Nmt1 Glycylpeptide N-tetradecanoyltransferase 1, Rattus norvegicus

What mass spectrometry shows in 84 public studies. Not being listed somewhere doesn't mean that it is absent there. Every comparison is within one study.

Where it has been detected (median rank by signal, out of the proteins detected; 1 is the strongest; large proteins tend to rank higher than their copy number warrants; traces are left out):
- spermatids; rank 420 of 4200 (1 study)
- PC12 cells; rank 410 of 3600 (3 studies, 340 to 910)
- cultured neuronal cells; rank 550 of 6300 (1 study)
- RCS cells; rank 440 of 3400 (1 study)
- spermatocytes; rank 530 of 4300 (1 study)
- astrocytes; rank 560 of 3700 (1 study)
- heart ventricle; rank 450 of 2100 (1 study)
- INS-1E cells; rank 790 of 6300 (2 studies, 490 to 1100)
- heart primordium; rank 920 of 7200 (1 study)
- NR8383 cells; rank 660 of 3700 (2 studies, 570 to 740)
- primitive heart tube; rank 940 of 7100 (1 study)
- Sertoli cells; rank 770 of 4400 (1 study)
- lateral septum; rank 730 of 3800 (1 study)
- INS-1 cells; rank 880 of 5000 (1 study)
- cardiac fibroblasts; rank 720 of 2800 (1 study)
- cerebellum molecular layer; rank 990 of 5100 (1 study)
- trigeminal ganglion; rank 960 of 4800 (1 study)
- neurointermediate lobe of pituitary; rank 1200 of 7400 (2 studies, 1200 to 1300)
- NR8383 macrophages; rank 540 of 1300 (1 study)
- cerebellar white matter; rank 1100 of 4900 (1 study)
- prostate; rank 940 of 3900 (1 study)
- thymus; rank 950 of 3800 (1 study)
- cardiomyocytes; rank 930 of 3500 (4 studies, 580 to 1300)
- spleen; rank 830 of 2600 (1 study)
- C6 cells; rank 640 of 1300 (1 study)
- lung; rank 1300 of 5100 (3 studies, 810 to 1700)
- ovary; rank 880 of 2400 (1 study)
- right ventricle; rank 1300 of 5300 (1 study)
- INS-1 832/13 cells; rank 1000 of 3200 (1 study)
- medial amygdala; rank 1200 of 4500 (1 study)
- cardiomyocyte-neuron co-culture; rank 930 of 2500 (1 study)
- left ventricle; rank 1400 of 5400 (1 study)
- cortical neurons; rank 1400 of 4700 (1 study)
- left atrium; rank 1600 of 5600 (1 study)
- spinal cord; rank 1600 of 5500 (4 studies, 1200 to 1600)
- right atrium; rank 1600 of 5700 (1 study)
- testis; rank 1300 of 3000 (4 studies, 910 to 1500)
- neocortex; rank 1300 of 3300 (1 study)
- muscle; rank 890 of 1400 (1 study)
- heart; rank 1500 of 4000 (11 studies, middle half 1100 to 1700)
- bone marrow mesenchymal stromal cells; rank 2100 of 7300 (1 study)
- heart left ventricle; rank 1400 of 3300 (4 studies, 680 to 1600)
- hippocampus; rank 1700 of 4600 (8 studies, middle half 1600 to 1900)
- liver; rank 1600 of 3500 (10 studies, middle half 1200 to 1800)
- atrial cardiomyocytes; rank 1800 of 4400 (1 study)
- cerebral cortex; rank 1700 of 3900 (1 study)
- skeletal muscle; rank 1400 of 2600 (2 studies, 1200 to 1600)
- R28 cells; rank 1800 of 4200 (1 study)
- kidney; rank 2100 of 5100 (5 studies, 1400 to 3700)
- brain; rank 1800 of 3300 (8 studies, middle half 1500 to 2300)
- kidney tubules; rank 2400 of 5900 (1 study)
- submandibular gland; rank 2200 of 4700 (1 study)
- nucleus accumbens; rank 2500 of 5900 (2 studies, 2300 to 2600)
- medial prefrontal cortex; rank 2200 of 4500 (1 study)
- frontal cortex; rank 2500 of 5800 (2 studies, 2400 to 2500)
- oligodendrocyte precursor cells; rank 2000 of 3400 (1 study)
- glomerulus; rank 4100 of 6200 (1 study)

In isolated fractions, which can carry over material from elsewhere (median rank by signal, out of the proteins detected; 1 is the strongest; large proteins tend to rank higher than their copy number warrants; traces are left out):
- INS-1E cells, membranes; rank 380 of 9300 (1 study)
- INS-1E cells, cytoplasm; rank 530 of 6800 (1 study)
- PC12 cells, culture medium; rank 500 of 1900 (1 study)
- cultured neuronal cells, culture medium; rank 720 of 2900 (1 study)
- INS-1E cells, nucleus; rank 1700 of 9300 (1 study)

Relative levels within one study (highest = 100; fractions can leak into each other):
- fractions of INS-1E cells: membranes 100, cytoplasm 96, whole 76, nucleus 23

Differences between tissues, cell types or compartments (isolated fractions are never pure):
- nucleus vs total lysate, in Rattus norvegicus INS-1E cells: 3.5× lower (n=3)
- testis vs kidney, in Rattus norvegicus: 1.6× higher (n=4)